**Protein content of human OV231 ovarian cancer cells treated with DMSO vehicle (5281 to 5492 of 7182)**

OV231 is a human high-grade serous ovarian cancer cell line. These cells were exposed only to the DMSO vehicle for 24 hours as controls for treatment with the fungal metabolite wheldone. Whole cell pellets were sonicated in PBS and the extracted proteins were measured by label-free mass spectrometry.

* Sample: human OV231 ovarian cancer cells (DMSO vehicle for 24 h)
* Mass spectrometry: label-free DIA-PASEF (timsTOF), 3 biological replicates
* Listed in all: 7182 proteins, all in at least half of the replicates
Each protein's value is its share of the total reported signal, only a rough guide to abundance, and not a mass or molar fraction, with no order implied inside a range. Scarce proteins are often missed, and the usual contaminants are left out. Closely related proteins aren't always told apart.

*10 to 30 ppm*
symbol,accession,description
ADCK5,Q3MIX3,Uncharacterized aarF domain-containing protein kinase 5
ADO,Q96SZ5,2-aminoethanethiol dioxygenase
AIDA,Q96BJ3,"Axin interactor, dorsalization-associated protein"
AIRIM,Q9NX04,AFG2-interacting ribosome maturation factor
ANKHD1,Q8IWZ3,Ankyrin repeat and KH domain-containing protein 1
ANKRD27,Q96NW4,Ankyrin repeat domain-containing protein 27
ARHGAP35,Q9NRY4,Rho GTPase-activating protein 35
ARHGAP5,Q13017,Rho GTPase-activating protein 5
ASCC1,Q8N9N2,Activating signal cointegrator 1 complex subunit 1
ASCC2,Q9H1I8,Activating signal cointegrator 1 complex subunit 2
ATG12,O94817,Ubiquitin-like protein ATG12
BCLAF3,A2AJT9,BCLAF1 and THRAP3 family member 3
BLZF1,Q9H2G9,Golgin-45
BRD8,Q9H0E9,Bromodomain-containing protein 8
BTAF1,O14981,TATA-binding protein-associated factor 172
BUB1B,O60566,Mitotic checkpoint serine/threonine-protein kinase BUB1 beta
C1orf43,Q9BWL3,Protein C1orf43
C2CD5,Q86YS7,C2 domain-containing protein 5
C2orf49,Q9BVC5,Ashwin
CACNA2D2,Q9NY47,Voltage-dependent calcium channel subunit alpha-2/delta-2
CARMIL1,Q5VZK9,F-actin-uncapping protein LRRC16A
CBL,P22681,E3 ubiquitin-protein ligase CBL
CCNT2,O60583,Cyclin-T2
CD9,P21926,CD9 antigen
CDC26,Q8NHZ8,Anaphase-promoting complex subunit CDC26
CDC34,P49427,Ubiquitin-conjugating enzyme E2 R1
CDC37L1,Q7L3B6,Hsp90 co-chaperone Cdc37-like 1
CDC42BPA,Q5VT25,Serine/threonine-protein kinase MRCK alpha
CDK4,P11802,Cyclin-dependent kinase 4
CDKN2AIP,Q9NXV6,CDKN2A-interacting protein
CEP43,O95684,Centrosomal protein 43
CERS5,Q8N5B7,Ceramide synthase 5
CFAP298,P57076,Cilia- and flagella-associated protein 298
COG4,Q9H9E3,Conserved oligomeric Golgi complex subunit 4
COPS7A,Q9UBW8,COP9 signalosome complex subunit 7a
CRYL1,Q9Y2S2,Lambda-crystallin homolog
CRYZL1,O95825,Quinone oxidoreductase-like protein 1
CSNK1G1,Q9HCP0,Casein kinase I isoform gamma-1
CUL5,Q93034,Cullin-5
CUL7,Q14999,Cullin-7
CYP2S1,Q96SQ9,Cytochrome P450 2S1
DCAF6,Q58WW2,DDB1- and CUL4-associated factor 6
DCLK1,O15075,Serine/threonine-protein kinase DCLK1
DCTN4,Q9UJW0,Dynactin subunit 4
DEDD,O75618,Death effector domain-containing protein
DEPDC1B,Q8WUY9,DEP domain-containing protein 1B
DHPS,P49366,Deoxyhypusine synthase
DIP2B,Q9P265,Disco-interacting protein 2 homolog B
DLG5,Q8TDM6,Disks large homolog 5
DNAH6,Q9C0G6,Dynein axonemal heavy chain 6
DOCK1,Q14185,Dedicator of cytokinesis protein 1
DPY19L1,Q2PZI1,Protein C-mannosyl-transferase DPY19L1
DTD1,Q8TEA8,D-aminoacyl-tRNA deacylase 1
DTNBP1,Q96EV8,Dysbindin
DTX3L,Q8TDB6,E3 ubiquitin-protein ligase DTX3L
EEF1AKMT2,Q5JPI9,EEF1A lysine methyltransferase 2
EFL1,Q7Z2Z2,Elongation factor-like GTPase 1
EFNB1,P98172,Ephrin-B1
EMSY,Q7Z589,BRCA2-interacting transcriptional repressor EMSY
EP300,Q09472,Histone acetyltransferase p300
EPS8,Q12929,Epidermal growth factor receptor kinase substrate 8
EVI5,O60447,Ecotropic viral integration site 5 protein homolog
EXOC4,Q96A65,Exocyst complex component 4
FAM114A2,Q9NRY5,Protein FAM114A2
FAM177A1,Q8N128,Protein FAM177A1
FAM83D,Q9H4H8,Protein FAM83D
FAM83H,Q6ZRV2,Protein FAM83H
FANCD2,Q9BXW9,Fanconi anemia group D2 protein
FHIP2A,Q5W0V3,FHF complex subunit HOOK interacting protein 2A
FKBP7,Q9Y680,Peptidyl-prolyl cis-trans isomerase FKBP7
FKRP,Q9H9S5,Ribitol 5-phosphate transferase FKRP
FN3K,Q9H479,Fructosamine-3-kinase
FNTB,P49356,Protein farnesyltransferase subunit beta
FRYL,O94915,Protein furry homolog-like
FUCA2,Q9BTY2,Plasma alpha-L-fucosidase
GALNT3,Q14435,Polypeptide N-acetylgalactosaminyltransferase 3
GATAD1,Q8WUU5,GATA zinc finger domain-containing protein 1
GBP1,P32455,Guanylate-binding protein 1
GFUS,Q13630,GDP-L-fucose synthase
GGA1,Q9UJY5,ADP-ribosylation factor-binding protein GGA1
GK5,Q6ZS86,Glycerol kinase 5
GNG2,P59768,Guanine nucleotide-binding protein G(I)/G(S)/G(O) subunit gamma-2
GTF2H5,Q6ZYL4,General transcription factor IIH subunit 5
HAUS4,Q9H6D7,HAUS augmin-like complex subunit 4
HDAC3,O15379,Histone deacetylase 3
HEXIM1,O94992,Protein HEXIM1
HIRIP3,Q9BW71,HIRA-interacting protein 3
HS1BP3,Q53T59,HCLS1-binding protein 3
HSBP1,O75506,Heat shock factor-binding protein 1
IL10RB,Q08334,Interleukin-10 receptor subunit beta
IL13RA1,P78552,Interleukin-13 receptor subunit alpha-1
IPO9,Q96P70,Importin-9
KANSL3,Q9P2N6,KAT8 regulatory NSL complex subunit 3
KAT2A,Q92830,Histone acetyltransferase KAT2A
KCTD3,Q9Y597,BTB/POZ domain-containing protein KCTD3
KLHL22,Q53GT1,Kelch-like protein 22
KMT2C,Q8NEZ4,Histone-lysine N-methyltransferase 2C
KMT5A,Q9NQR1,N-lysine methyltransferase KMT5A
LAYN,Q6UX15,Layilin
LGALSL,Q3ZCW2,Galectin-related protein
LIMCH1,Q9UPQ0,LIM and calponin homology domains-containing protein 1
LRCH3,Q96II8,DISP complex protein LRCH3
LRP8,Q14114,Low-density lipoprotein receptor-related protein 8
LRRC40,Q9H9A6,Leucine-rich repeat-containing protein 40
LRRC41,Q15345,Leucine-rich repeat-containing protein 41
LSM11,P83369,U7 snRNA-associated Sm-like protein LSm11
MAPRE2,Q15555,Microtubule-associated protein RP/EB family member 2
MAPRE3,Q9UPY8,Microtubule-associated protein RP/EB family member 3
MCC,P23508,Colorectal mutant cancer protein
MCRIP1,C9JLW8,Mapk-regulated corepressor-interacting protein 1
MED10,Q9BTT4,Mediator of RNA polymerase II transcription subunit 10
MED19,A0JLT2,Mediator of RNA polymerase II transcription subunit 19
METTL26,Q96S19,Methyltransferase-like 26
MIB1,Q86YT6,E3 ubiquitin-protein ligase MIB1
MICAL1,Q8TDZ2,[F-actin]-monooxygenase MICAL1
MIDEAS,Q6PJG2,Mitotic deacetylase-associated SANT domain protein
MPI,P34949,Mannose-6-phosphate isomerase
MTFR1,Q15390,Mitochondrial fission regulator 1
MTMR2,Q13614,"Phosphatidylinositol-3,5-bisphosphate 3-phosphatase MTMR2"
MYO9B,Q13459,Unconventional myosin-IXb
MYSM1,Q5VVJ2,Deubiquitinase MYSM1
NAA38,Q9BRA0,"N-alpha-acetyltransferase 38, NatC auxiliary subunit"
NCOA2,Q15596,Nuclear receptor coactivator 2
NDST1,P52848,Bifunctional heparan sulfate N-deacetylase/N-sulfotransferase 1
NFKB2,Q00653,Nuclear factor NF-kappa-B p100 subunit
NOL4L,Q96MY1,Nucleolar protein 4-like
NOPCHAP1,Q8N5I9,NOP protein chaperone 1
NUDT2,P50583,Bis(5'-nucleosyl)-tetraphosphatase [asymmetrical]
NUMBL,Q9Y6R0,Numb-like protein
OASL,Q15646,2'-5'-oligoadenylate synthase-like protein
OTUD3,Q5T2D3,OTU domain-containing protein 3
OXNAD1,Q96HP4,Oxidoreductase NAD-binding domain-containing protein 1
P3H2,Q8IVL5,Prolyl 3-hydroxylase 2
PALM,O75781,Paralemmin-1
PCNX3,Q9H6A9,Pecanex-like protein 3
PHLDA1,Q8WV24,Pleckstrin homology-like domain family A member 1
PIK3CA,P42336,"Phosphatidylinositol 4,5-bisphosphate 3-kinase catalytic subunit alpha isoform"
PKD2,Q13563,Polycystin-2
POGLUT2,Q6UW63,Protein O-glucosyltransferase 2
POLE2,P56282,DNA polymerase epsilon subunit 2
POLR3G,O15318,DNA-directed RNA polymerase III subunit RPC7
PPM1A,P35813,Protein phosphatase 1A
PPM1B,O75688,Protein phosphatase 1B
PPP4R2,Q9NY27,Serine/threonine-protein phosphatase 4 regulatory subunit 2
PRELID3B,Q9Y3B1,PRELI domain containing protein 3B
PRKAB2,O43741,5'-AMP-activated protein kinase subunit beta-2
PRMT7,Q9NVM4,Protein arginine N-methyltransferase 7
PSMB9,P28065,Proteasome subunit beta type-9
RABEP1,Q15276,Rab GTPase-binding effector protein 1
RAPGEF6,Q8TEU7,Rap guanine nucleotide exchange factor 6
RBFA,Q8N0V3,"Putative ribosome-binding factor A, mitochondrial"
RLF,Q13129,Zinc finger protein Rlf
RNF170,Q96K19,E3 ubiquitin-protein ligase RNF170
RNF25,Q96BH1,E3 ubiquitin-protein ligase RNF25
RPUSD2,Q8IZ73,Pseudouridylate synthase RPUSD2
RUNX2,Q13950,Runt-related transcription factor 2
RYBP,Q8N488,RING1 and YY1-binding protein
SEMA7A,O75326,Semaphorin-7A
SGF29,Q96ES7,SAGA-associated factor 29
SHOC2,Q9UQ13,Leucine-rich repeat protein SHOC-2
SLC20A2,Q08357,Sodium-dependent phosphate transporter 2
SLC25A36,Q96CQ1,Solute carrier family 25 member 36
SLC39A14,Q15043,Metal cation symporter ZIP14
SLC7A2,P52569,Cationic amino acid transporter 2
SLFN5,Q08AF3,Schlafen family member 5
SMAP2,Q8WU79,Stromal membrane-associated protein 2
SMG8,Q8ND04,Nonsense-mediated mRNA decay factor SMG8
SMPD1,P17405,Sphingomyelin phosphodiesterase
SPDL1,Q96EA4,Protein Spindly
SREK1IP1,Q8N9Q2,Protein SREK1IP1
SSX2IP,Q9Y2D8,Afadin- and alpha-actinin-binding protein
STARD3NL,O95772,STARD3 N-terminal-like protein
STAT5B,P51692,Signal transducer and activator of transcription 5B
STK39,Q9UEW8,STE20/SPS1-related proline-alanine-rich protein kinase
SUPT7L,O94864,STAGA complex 65 subunit gamma
SYNGR1,O43759,Synaptogyrin-1
TACC3,Q9Y6A5,Transforming acidic coiled-coil-containing protein 3
TADA1,Q96BN2,Transcriptional adapter 1
TAFAZZIN,Q16635,Tafazzin
TAOK2,Q9UL54,Serine/threonine-protein kinase TAO2
TBC1D5,Q92609,TBC1 domain family member 5
TCIRG1,Q13488,V-type proton ATPase 116 kDa subunit a 3
TDP2,O95551,Tyrosyl-DNA phosphodiesterase 2
TGFBRAP1,Q8WUH2,Transforming growth factor-beta receptor-associated protein 1
THAP11,Q96EK4,THAP domain-containing protein 11
TKFC,Q3LXA3,Triokinase/FMN cyclase
TMEM123,Q8N131,Porimin
TMEM131L,A2VDJ0,Transmembrane protein 131-like
TMEM267,Q0VDI3,Transmembrane protein 267
TREX1,Q9NSU2,Three-prime repair exonuclease 1
TRPT1,Q86TN4,tRNA 2'-phosphotransferase 1
TSC22D1,Q15714,TSC22 domain family protein 1
TTC38,Q5R3I4,Tetratricopeptide repeat protein 38
TWNK,Q96RR1,Twinkle mtDNA helicase
TXNL4B,Q9NX01,Thioredoxin-like protein 4B
UAP1L1,Q3KQV9,UDP-N-acetylhexosamine pyrophosphorylase-like protein 1
UBE2C,O00762,Ubiquitin-conjugating enzyme E2 C
UBE2F,Q969M7,NEDD8-conjugating enzyme UBE2F
UCHL3,P15374,Ubiquitin carboxyl-terminal hydrolase isozyme L3
UGCG,Q16739,Ceramide glucosyltransferase
USP15,Q9Y4E8,Ubiquitin carboxyl-terminal hydrolase 15
USP30,Q70CQ3,Ubiquitin carboxyl-terminal hydrolase 30
UXT,Q9UBK9,Protein UXT
VPS26B,Q4G0F5,Vacuolar protein sorting-associated protein 26B
VPS36,Q86VN1,Vacuolar protein-sorting-associated protein 36
ZFYVE19,Q96K21,Abscission/NoCut checkpoint regulator
ZNF106,Q9H2Y7,Zinc finger protein 106
ZNF280D,Q6N043,Zinc finger protein 280D
ZNF318,Q5VUA4,Zinc finger protein 318
ZNF414,Q96IQ9,Zinc finger protein 414
ZNF608,Q9ULD9,Zinc finger protein 608
ZYG11B,Q9C0D3,Protein zyg-11 homolog B